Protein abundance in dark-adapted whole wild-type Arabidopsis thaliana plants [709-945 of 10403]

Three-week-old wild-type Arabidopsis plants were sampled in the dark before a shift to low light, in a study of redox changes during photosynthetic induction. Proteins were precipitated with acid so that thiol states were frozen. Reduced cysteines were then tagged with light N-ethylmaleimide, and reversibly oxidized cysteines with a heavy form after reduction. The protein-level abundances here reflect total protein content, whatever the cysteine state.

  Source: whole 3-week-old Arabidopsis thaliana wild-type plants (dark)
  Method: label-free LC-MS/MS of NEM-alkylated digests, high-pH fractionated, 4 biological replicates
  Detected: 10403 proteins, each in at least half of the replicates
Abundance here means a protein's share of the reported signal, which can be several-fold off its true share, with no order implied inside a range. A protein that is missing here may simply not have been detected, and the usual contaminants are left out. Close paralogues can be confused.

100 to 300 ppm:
  AAE3, Oxalate--CoA ligase [Q9SMT7]
  ACR12, ACT domain-containing protein ACR12 [Q9LZ23]
  ADF3, Actin depolymerizing factor 3 [F4JXD5]
  AHB2, Anaerobic nitrite reductase AHB2 [O24521]
  AIG2A, Protein AIG2 A [P54121]
  ALY1, THO complex subunit 4A [Q8L773]
  AMC4, Metacaspase-4 [O64517]
  APG, GDSL esterase/lipase APG [Q9LU14]
  APS1, ATP sulfurylase 1, chloroplastic [Q9LIK9]
  APY2, Apyrase 2 [Q9SPM5]
  ARGAH2, Arginase 2, chloroplastic/mitochondrial [Q9ZPF5]
  ARID3, AT-rich interactive domain-containing protein 3 [Q940Y3]
  ASP1, Aspartate aminotransferase, mitochondrial [P46643]
  At1g02335, Germin-like protein subfamily 2 member 2 [Q9FZ27]
  At1g06690, Uncharacterized oxidoreductase At1g06690, chloroplastic [Q94A68]
  At1g06760, Histone H1.1 [P26568]
  At1g12230, transaldolase [F4IC59]
  At1g20220, Alba DNA/RNA-binding protein [Q944A2]
  At1g29470, Probable methyltransferase PMT24 [Q6NPR7]
  At1g33040, Nascent polypeptide-associated complex subunit alpha-like protein 5 [Q8LGC6]
  At1g33600, Receptor like protein [Q9FW48]
  At1g43560, Thioredoxin Y2, chloroplastic [Q8L7S9]
  AT1G52670, Is a member of the PF [Q8VZ68]
  At1g54500, At1g54500/F20D21_31 [Q9SLI4]
  At1g61730, Probable transcription factor At1g61730 [Q9SYA9]
  AT1G66070, Eukaryotic translation initiation factor 3 subunit J [Q9C8D8]
  At1g68590, Small ribosomal subunit protein cS23z [Q9SX22]
  At1g76810, Eukaryotic translation initiation factor 5B [F4I420]
  AT1G80940, F23A5.30 protein [Q9SAG6]
  At2g17930, Phosphatidylinositol 3-and 4-kinase family protein with FAT domain-containing protein [F4IPJ1]
  At2g19940, N-acetyl-gamma-glutamyl-phosphate reductase [A0A1P8B108]
  At2g20050, protein-serine/threonine phosphatase [F4IUD7]
  At2g20760, Clathrin light chain 1 [Q9SKU1]
  AT2G24280, Alpha/beta-Hydrolases superfamily protein [Q93Z34]
  At2g24420, AT2G24420 protein [Q9ZQ26]
  At2g26340, Vacuolar protein sorting-associated protein 51 homolog [F4IUJ0]
  At2g26730, Probable inactive receptor kinase At2g26730 [O48788]
  At2g27330, At2g27330 [Q1ECN0]
  AT2G32240, Early endosome antigen [F4ISU2]
  At2g34040, Apoptosis inhibitory protein 5 (API5) [O22957]
  At2g35010, Thioredoxin O1, mitochondrial [O64764]
  At2g36835/T1J8.24, Expressed protein [Q8W455]
  At2g39960, Signal peptidase complex subunit 2 [P58684]
  At2g43630, Nucleusenvelope protein [Q8VYY8]
  At2g43945, Aminotran_5 domain-containing protein [F4IT21]
  At3g17020, AT3g17020/K14A17_14 [Q9LSP5]
  At3g19900, AT3G19900 protein [Q8LDI1]
  At3g26450, Major latex protein, putative [Q9LIN0]
  At3g48460, GDSL esterase/lipase At3g48460 [Q9STM6]
  At3g52240/T25B15_10, Transcriptional regulator ATRX [Q8GYC9]
  At3g53560, Tetratricopeptide repeat (TPR)-like superfamily protein [Q8L606]
  At3g58610, Ketol-acid reductoisomerase, chloroplastic [Q05758]
  At4g10320, Isoleucine--tRNA ligase, cytoplasmic [F4JLM5]
  At4g28780, GDSL esterase/lipase At4g28780 [Q9SVU5]
  At4g37660, AT4g37660/F19F18_150 [Q9SZF8]
  At4g38810, Calcium-binding EF-hand family protein [Q9T0I9]
  At4g39200, 40S ribosomal protein S25 [B3H4B6]
  At5g02610, Ribosomal L29 family protein [F4KDR2]
  AT5G03430, Phosphoadenosine phosphosulfate (PAPS) reductase family protein [Q9LZE4]
  At5g08670, ATP synthase subunit beta-1, mitochondrial [P83483]
  At5g11420, BIIDXI-like protein At5g11420 [Q9LYE7]
  At5g13980, Probable alpha-mannosidase At5g13980 [Q8LPJ3]
  At5g16400, Thioredoxin F2, chloroplastic [Q9XFH9]
  At5g19370, Rhodanese-like/PpiC domain-containing protein 12, chloroplastic [Q93WI0]
  At5g19950, Tudor domain protein (DUF1767) [F4K2P4]
  At5g52970, Thylakoid lumenal 15.0 kDa protein 2, chloroplastic [Q9LVV5]
  ATJ2, Chaperone protein dnaJ 2 [P42825]
  ATJ3, Chaperone protein dnaJ 3 [Q94AW8]
  BAM3, Beta-amylase 3, chloroplastic [O23553]
  BCA4, Beta carbonic anhydrase 4 [Q94CE4]
  BCE2, Lipoamide acyltransferase component of branched-chain alpha-keto acid dehydrogenase complex, mitochondrial [Q9M7Z1]
  BGLC1, Glycosyl hydrolase family protein [A0A1P8BG25]
  BPA1, Binding partner of ACD11 1 [Q9LFD5]
  BRI1, Protein BRASSINOSTEROID INSENSITIVE 1 [O22476]
  BTZ2, CASC3/Barentsz eIF4AIII binding protein [F4HZK3]
  BXL4, Beta-D-xylosidase 4 [Q9FLG1]
  CAT3, Catalase-3 [Q42547]
  CDC2C, Cyclin-dependent kinase C-2 C [B5X564]
  CFIS2, Pre-mRNA cleavage factor Im 25 kDa subunit 2 [Q8GXS3]
  CITRX, Thioredoxin-like protein CITRX, chloroplastic [Q9M7X9]
  CLPR4, ATP-dependent Clp protease proteolytic subunit-related protein 4, chloroplastic [Q8LB10]
  CML10, Calmodulin-like protein 10 [P30187]
  CML14, Probable calcium-binding protein CML14 [Q8VZ50]
  CML27, Probable calcium-binding protein CML27 [Q9LE22]
  CP33C, RNA-binding (RRM/RBD/RNP motifs) family protein [A8MS54]
  CPN60B2, Chaperonin 60 subunit beta 2, chloroplastic [Q9LJE4]
  CRK2, Cysteine-rich receptor-like protein kinase 2 [Q9CAL3]
  CRR41, Protein CHLORORESPIRATORY REDUCTION 41, chloroplastic [Q9C685]
  CRR6, Protein CHLORORESPIRATORY REDUCTION 6, chloroplastic [O82258]
  CSY4, Citrate synthase 4, mitochondrial [P20115]
  CuAOzeta, Amine oxidase [copper-containing] zeta, peroxisomal [Q8L866]
  CYP18-2, Peptidyl-prolyl cis-trans isomerase CYP18-2 [Q9SIH1]
  CYP37, Peptidyl-prolyl cis-trans isomerase CYP37, chloroplastic [P82869]
  CYS4, Cysteine proteinase inhibitor 4 [Q84WT8]
  CYSC1, Bifunctional L-3-cyanoalanine synthase/cysteine synthase C1, mitochondrial [Q9S757]
  DJA5, AT4g39960/T5J17_130 [Q940V1]
  DL3551W, HAT transposon superfamily [F4JJC1]
  DL4605C, Pleckstrin homology (PH) domain-containing protein [F4JNE3]
  DRP1A, Phragmoplastin DRP1A [P42697]
  DSK2B, Ubiquitin domain-containing protein DSK2b [Q9SII8]
  DTC, Mitochondrial dicarboxylate/tricarboxylate transporter DTC [Q9C5M0]
  ECA1, Calcium-transporting ATPase 1, endoplasmic reticulum-type [P92939]
  EIF(ISO)4G1, Eukaryotic translation initiation factor isoform 4G-1 [Q93ZT6]
  EIF3G1, Eukaryotic translation initiation factor 3 subunit G [F4J6A1]
  EIF4B2, Eukaryotic translation initiation factor 4B2 [Q9SAD7]
  EIF4B3, Eukaryotic translation initiation factor 4B3 [Q9SZP8]
  ELF5A-3, Eukaryotic translation initiation factor 5A-3 [Q9C505]
  EMB1144, Chorismate synthase, chloroplastic [P57720]
  emb2004, RNI-like superfamily protein [Q93ZV8]
  ENH1, Rubredoxin family protein [Q9FFJ2]
  ERD15, Protein EARLY RESPONSIVE TO DEHYDRATION 15 [Q39096]
  EXL3, Protein EXORDIUM-like 3 [Q9FHM9]
  F21O3.3, glucan endo-1,3-beta-D-glucosidase [Q9SRT4]
  F23O10.17, At1g69250 [Q9LDI9]
  F24G16.140, Uncharacterized protein F24G16.140 [Q9M1Y7]
  F24G16.250, Nucleic acid-binding, OB-fold-like protein [Q9M1X8]
  FBN-LIKE, AT1g18060/T10F20.23 [Q9LM40]
  FIP1, GEM-like protein 1 [Q9SE96]
  FKBP15-1, Peptidyl-prolyl cis-trans isomerase FKBP15-1 [Q38935]
  FKBP19, Peptidyl-prolyl cis-trans isomerase FKBP19, chloroplastic [Q9LYR5]
  FLA1, Fasciclin-like arabinogalactan protein 1 [Q9FM65]
  FSD2, superoxide dismutase [A0A1P8BBJ5]
  GAPC2, Glyceraldehyde-3-phosphate dehydrogenase GAPC2, cytosolic [Q9FX54]
  GDPDL4, Glycerophosphodiester phosphodiesterase GDPDL4 [Q9FJ62]
  GEBPL, GLABROUS1 enhancer-binding protein-like [Q9SB42]
  GET3B, ATPase GET3B [A1L4Y1]
  GHS1, Ribosomal protein S21 family protein [Q9LI88]
  GLXI-LIKE, At5g57040 [Q9LTR8]
  GRXC4, Glutaredoxin-C4 [Q8LFQ6]
  GRXS14, Monothiol glutaredoxin-S14, chloroplastic [Q84Y95]
  HDT1, Histone deacetylase HDT1 [Q9FVE6]
  HEMA2, Glutamyl-tRNA reductase 2, chloroplastic [P49294]
  HEME1, Uroporphyrinogen decarboxylase 1, chloroplastic [Q93ZB6]
  HINT, HISTIDINE TRIAD NUCLEOTIDE-BINDING 2 [Q8GYJ9]
  HON4, At3g18035 [Q9LSK7]
  HSP90-5, Heat shock protein 90-5, chloroplastic [Q9SIF2]
  ICU11, 2-oxoglutarate and iron-dependent oxygenase domain-containing protein ICU11 [Q3ED68]
  IMD3, 3-isopropylmalate dehydrogenase [A0A1P8AUM8]
  IMDH1, 3-isopropylmalate dehydrogenase 1, chloroplastic [Q9FMT1]
  IQD2, Protein IQ-DOMAIN 2 [Q93ZH7]
  KRATOS, Transmembrane protein [A0A1I9LMI7]
  KTI4, Kunitz trypsin inhibitor 4 [Q8RXD5]
  LIG1, DNA ligase 1 [Q42572]
  LOX2, Lipoxygenase 2, chloroplastic [P38418]
  MAGO, Protein mago nashi homolog [O23676]
  MBF1B, Multiprotein-bridging factor 1b [Q9LXT3]
  MDB19.5, Alpha/beta-Hydrolases superfamily protein [Q94JY3]
  MEKK1, Mitogen-activated protein kinase kinase kinase 1 [Q39008]
  MFC16.18, Small nuclear ribonucleoprotein-associated protein [Q9FI15]
  MMI9.18, Plant invertase/pectin methylesterase inhibitor superfamily protein [Q9LVA4]
  MNB8.2, At5g52960 [Q9LVV6]
  MPC1, Mitochondrial pyruvate carrier 1 [Q949R9]
  MPK15, Mitogen-activated protein kinase 15 [Q9C9U4]
  MPPbeta, Probable mitochondrial-processing peptidase subunit beta, mitochondrial [Q42290]
  MSBP1, Membrane steroid-binding protein 1 [Q9XFM6]
  MSBP2, Membrane steroid-binding protein 2 [Q9M2Z4]
  MTHFR1, Methylenetetrahydrofolate reductase (NADH) 1 [Q9SE60]
  MUL3.12, L-dopachrome isomerase [Q9LU69]
  NAD9, NADH dehydrogenase [ubiquinone] iron-sulfur protein 3 [Q95748]
  NAI2, TSA1-like protein [Q9LSB4]
  ndhM, NAD(P)H-quinone oxidoreductase subunit M, chloroplastic [Q2V2S7]
  ndhN, NAD(P)H-quinone oxidoreductase subunit N, chloroplastic [Q9LVM2]
  ndhS, NAD(P)H-quinone oxidoreductase subunit S, chloroplastic [Q9T0A4]
  NLP4, Protein NLP4 [Q9LE38]
  NodGS, Nodulin/glutamine synthase-like protein [F4J9A0]
  NRPC2, DNA-directed RNA polymerase III subunit 2 [F4KD38]
  OBGL, GTP-binding protein OBGC, chloroplastic [Q8L7L0]
  ORRM6, Organelle RRM domain-containing protein 6, chloroplastic [Q9FX45]
  OVA9, Glutamine--tRNA ligase, cytoplasmic [Q8W4F3]
  PAE7, Pectin acetylesterase [F4JT64]
  PAP13, Probable plastid-lipid-associated protein 13, chloroplastic [Q8S9M1]
  PAP4, Probable plastid-lipid-associated protein 4, chloroplastic [Q9LU85]
  PBA1, Proteasome subunit beta type-6 [Q8LD27]
  PDF1B, Peptide deformylase 1B, chloroplastic/mitochondrial [Q9FUZ2]
  PER42, Peroxidase 42 [Q9SB81]
  PFD6, Prefoldin subunit 6 [Q2HIK4]
  PGD3, 6-phosphogluconate dehydrogenase, decarboxylating 3, chloroplastic [Q9FFR3]
  PGI1, Glucose-6-phosphate isomerase 1, chloroplastic [Q8H103]
  PGMP, Phosphoglucomutase, chloroplastic [Q9SCY0]
  PNSL1, Photosynthetic NDH subunit of lumenal location 1, chloroplastic [O80634]
  PPD4, PsbP domain-containing protein 4, chloroplastic [O49292]
  psaB, Photosystem I P700 chlorophyll a apoprotein A2 [P56767]
  psbB, Photosystem II CP47 reaction center protein [P56777]
  psbC, Photosystem II CP43 reaction center protein [P56778]
  PURA, Adenylosuccinate synthetase, chloroplastic [Q96529]
  PYG7, Tetratricopeptide repeat domain-containing protein PYG7, chloroplastic [B9DHG0]
  QCR9, Cytochrome b-c1 complex subunit 9, mitochondrial [Q9LXJ2]
  RBG4, Glycine-rich RNA-binding protein 4, mitochondrial [Q9LIS2]
  RBP45C, Polyadenylate-binding protein RBP45C [Q93W34]
  RCCR, Red chlorophyll catabolite reductase, chloroplastic [Q8LDU4]
  RD21B, Probable cysteine protease RD21B [Q9FMH8]
  RD22, BURP domain protein RD22 [Q08298]
  RPL17A, Large ribosomal subunit protein uL22z [Q93VI3]
  RPL18AC, Large ribosomal subunit protein eL20x [Q9LUD4]
  RPL19B, Large ribosomal subunit protein eL19z [Q9LUQ6]
  RPL35C, Large ribosomal subunit protein uL29x [Q9M3D2]
  RPL4, Large ribosomal subunit protein uL4c [O50061]
  RPL8C, Large ribosomal subunit protein uL2x [Q42064]
  RPN12A, 26S proteasome non-ATPase regulatory subunit 8 homolog A [Q9SGW3]
  RPN6, 26S proteasome non-ATPase regulatory subunit 11 homolog [Q9LP45]
  RPS14A, Small ribosomal subunit protein uS11z [Q9SIH0]
  rps3, Small ribosomal subunit protein uS3c [P56798]
  RPS4D, Small ribosomal subunit protein eS4x [Q8VYK6]
  RPS5A, Small ribosomal subunit protein uS7z [Q9ZUT9]
  RPT1A, 26S proteasome regulatory subunit 7 homolog A [Q9SSB5]
  RPT3, 26S proteasome regulatory subunit 6B homolog [Q9SEI4]
  RRP45B, Exosome complex component RRP45B [Q9M209]
  RTNLB3, Reticulon-like protein B3 [Q9SH59]
  RTNLB5, Reticulon-like protein B5 [O82352]
  RZ1A, Glycine-rich RNA-binding protein RZ1A [Q9LIN3]
  SDH5, Succinate dehydrogenase subunit 5, mitochondrial [Q9SX77]
  SDH6, Succinate dehydrogenase subunit 6, mitochondrial [Q941A6]
  SEC8, Exocyst complex component SEC8 [Q93YU5]
  SHD, Chaperone protein htpG family protein [F4JQ55]
  SKL1, Probable inactive shikimate kinase like 1, chloroplastic [Q9LW20]
  SMC5, Structural maintenance of chromosomes protein 5 [Q9LFS8]
  SOUL-1, SOUL heme-binding family protein [F4IRX7]
  SPHK2, Sphingosine kinase 2 [F2Y4A3]
  SYNC1, Asparagine--tRNA ligase, cytoplasmic 1 [Q9SW96]
  SYP132, Syntaxin-132 [Q8VZU2]
  TL17, Tetratricopeptide repeat (TPR)-like superfamily protein [A0A1P8BAQ0]
  TOM20-2, Mitochondrial import receptor subunit TOM20-2 [P82873]
  TOM2AH2, Tetraspanin-18 [Q93XY5]
  TPS19, Terpenoid synthase 19 [Q9LUE0]
  TRM112A, Multifunctional methyltransferase subunit TRM112 homolog A [Q8LFJ5]
  TSA1, TSK-associating protein 1 [F4ICX9]
  TUBB4, Tubulin beta-4 chain [P24636]
  TUBB5, Tubulin beta-5 chain [P29513]
  TUBB6, Tubulin beta-6 chain [P29514]
  UGT80A2, Sterol 3-beta-glucosyltransferase UGT80A2 [Q9M8Z7]
  UREG, Urease accessory protein G [F4IHW4]
  URGT1, UDP-rhamnose/UDP-galactose transporter 1 [Q9SRE4]
  VHA-D, V-type proton ATPase subunit D [Q9XGM1]
  VHA-F, V-type proton ATPase subunit F [Q9ZQX4]
  VPS2.1, Vacuolar protein sorting-associated protein 2 homolog 1 [Q9SKI2]
  VTI11, Vesicle transport v-SNARE 11 [Q9SEL6]
  XYL1, Alpha-xylosidase 1 [Q9S7Y7]